Title: DHX29 – ATP-dependent RNA helicase DHX29 in Sus scrofa [F1SLN0]

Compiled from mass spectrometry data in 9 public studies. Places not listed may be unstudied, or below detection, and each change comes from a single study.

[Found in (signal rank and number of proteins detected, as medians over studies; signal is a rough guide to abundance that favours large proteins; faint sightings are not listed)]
• pancreatic ductal organoids	rank 1100 of 8300 (1 study)
• granulosa cells	rank 1600 of 4300 (1 study)
• jejunum	rank 1700 of 3500 (1 study)
• pituitary gland	rank 2600 of 6400 (1 study)
• distal colon	rank 2100 of 3200 (1 study)
• liver	rank 3000 of 5600 (1 study)
• duodenum	rank 2300 of 3500 (1 study)
• pancreas	rank 3300 of 6500 (2 studies, 3200 to 3400)
• anterior pituitary cells	rank 3600 of 6400 (1 study)
• left ventricle	rank 3300 of 5000 (1 study)
• right ventricle	rank 3300 of 5000 (1 study)